## Endoplasmic reticulum transmembrane protein 2 (YET2), Saccharomyces cerevisiae [Q04210]

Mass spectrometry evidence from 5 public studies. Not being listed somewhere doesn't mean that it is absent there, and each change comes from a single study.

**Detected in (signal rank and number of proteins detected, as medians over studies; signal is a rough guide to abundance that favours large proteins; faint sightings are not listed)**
- cultured cells; rank 2500 of 3700 (2 studies, 2400 to 2600)

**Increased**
- tunicamycin (4 h) vs untreated, in wild-type Saccharomyces cerevisiae cells grown in SCD medium: quantified only in WT tunicamycin 4 h (n=4)
- tunicamycin (4 h) vs untreated, in rpn4 deletion cells, in wild-type Saccharomyces cerevisiae cells grown in SCD medium: quantified only in rpn4 tunicamycin 4 h (n=4)
- 8 mM DTT (2 h) vs untreated, in whole-cell homogenate of Saccharomyces cerevisiae (strain SSY122) cells grown in SCD medium: quantified only in DTT (n=3)
- 2 ug/ml tunicamycin (3 h) vs untreated, in whole-cell homogenate of Saccharomyces cerevisiae (strain SSY122) cells grown in SCD medium: quantified only in tunicamycin (n=3)

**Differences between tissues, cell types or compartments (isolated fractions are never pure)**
- Elo3-isolated ER membranes vs whole cell lysate, in Saccharomyces cerevisiae cells expressing Elo3 bait grown in SCD complete medium: 28× higher (n=3)
- Rtn1-isolated ER membranes vs whole cell lysate, in Saccharomyces cerevisiae cells expressing Rtn1 bait grown in SCD complete medium: 30× higher (n=3)